Probable peptidyl-tRNA hydrolase (Ptrh1) in Mus musculus

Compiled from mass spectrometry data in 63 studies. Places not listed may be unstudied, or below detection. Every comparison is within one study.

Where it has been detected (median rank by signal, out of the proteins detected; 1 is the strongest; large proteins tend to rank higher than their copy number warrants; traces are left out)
  small cell lung cancer cells — #1400 of 5700 (1 study)
  GT1-7 cells — #1400 of 4200 (1 study)
  iKras PDAC cells — #1900 of 5100 (1 study)
  C2C12 myotubes — #2200 of 5300 (2 studies, 1700 to 2800)
  intestinal crypts — #2200 of 4100 (1 study)
  AML12 cells — #2700 of 5600 (2 studies, 1900 to 3500)
  Y1 cells — #2100 of 3400 (1 study)
  NIH-3T3 cells — #2800 of 5800 (4 studies, 2300 to 4000)
  Hepa 1-6 cells — #2900 of 6100 (2 studies, 2700 to 3200)
  kidney medullary cells — #2400 of 4200 (1 study)
  embryonic fibroblasts — #3500 of 6600 (12 studies, middle half 2600 to 4400)
  hepatocytes — #3600 of 6600 (3 studies, 1100 to 3700)
  pancreatic cancer cells — #3800 of 7100 (1 study)
  BV-2 cells — #3800 of 7100 (2 studies, 3500 to 4200)
  hepatoma cells — #4300 of 8600 (1 study)
  pericytes — #3300 of 5000 (1 study)
  MIN6 cells — #4400 of 8300 (1 study)
  liver — #4000 of 6700 (2 studies, 3700 to 4200)
  pancreas — #4700 of 7900 (1 study)
  thymus — #4800 of 8000 (1 study)
  fibroblasts — #4800 of 7900 (1 study)
  gonadal white adipocytes — #4800 of 7600 (1 study)
  CD8+ T cells — #5100 of 7700 (1 study)
  brown adipose tissue — #5100 of 7900 (1 study)
  podocytes — #5000 of 7400 (1 study)
  B16-F10 cells — #5100 of 7400 (1 study)
  testis — #5500 of 8400 (1 study)
  hippocampal neurons — #5400 of 8000 (1 study)

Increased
  mouse oocytes and preimplantation embryos | 8-cell embryo vs 4-cell embryo | 2.6× (n=3)
  brain of C57BL/6J mice | 4 weeks vs 1 week of age | 3.2× (n=9)
  CD8+ T cells from wild-type mice | CD3/CD28 stimulation for 48 h vs not stimulated, Foxk1 knockout | 1.7× (n=4)
  mouse embryonic fibroblasts and early iPSC colonies during reprogramming with Yamanaka factors | CYLD-deficient vs wild-type, day 3 of reprogramming | 1.8× (n=3)
  mouse EPP2 pancreatic cancer cells with doxycycline-induced Cas9 | Ctu1 knockout vs control, both with 50 nM rapamycin | 1.5× (n=5)
  mouse EPP2 pancreatic cancer cells with doxycycline-induced Cas9 | Elp3 knockout vs control, both with 50 nM rapamycin | 1.9× (n=5)
  ultrapure mitochondria isolated from hearts of 17-week-old mice | Ssbp1 knockout vs control | 3.1× (n=5)
  cultured mouse keratinocytes co-cultured with dermal fibroblasts | Foxn1 overexpression vs GFP control, both in normoxia | 1.5×
  cytoplasmic fraction of livers from 3-month-old C57BL/6 mice | hepatocyte-specific Atg7 knockout vs control | 6.7×
  mouse NIH/3T3 fibroblasts | cycloheximide vs control | 1.6× (n=4)
  pancreatic islets of female mice | beta-cell Vps41 knockout vs floxed control | 2.3× (n=3)
  cultured NG2-positive pericytes from mouse skin | siRNA knockdown vs negative control siRNA | 1.7× (n=3)
  RAW264.7-Dox-Cas9 mouse macrophage cells with Cas9 induced by doxycycline | LPS vs untreated, in ROSA control knockout cells | 1.6× (n=3)
  sorted male germ cells from mouse testis | round spermatids vs late diplotene spermatocytes | 3.9× (n=3)
  sciatic nerve of 4-week-old male mice | spared nerve injury vs sham surgery, 7 days after | 1.7× (n=6)
  sorted male germ cells from mouse testis | early diplotene vs late pachytene spermatocytes | 2.3× (n=3)

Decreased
  membrane fraction of bone marrow cells from INR leukemic mice co-cultured with bone marrow endothelial cells | Compound 27 Elovl1 inhibitor (7 days) vs vehicle | 1.6× (n=3)
  C2C12 mouse myotubes | T-cadherin siRNA vs control siRNA | 1.7× (n=4)
  EpCAM+ colonic epithelial cells sorted from distal colon of C57BL/6 mice | wild-type C. rodentium-attached cells (6 dpi) vs uninfected | 1.4× (n=3)
  intestinal epithelial cells isolated from the colon of mice | wild-type Citrobacter rodentium infection vs uninfected | 1.6× (n=2)
  cytoplasmic fraction of livers from 3-month-old C57BL/6 mice | p62 T352A knock-in vs p62 wild type, both with hepatocyte Atg7 knockout | 4.3×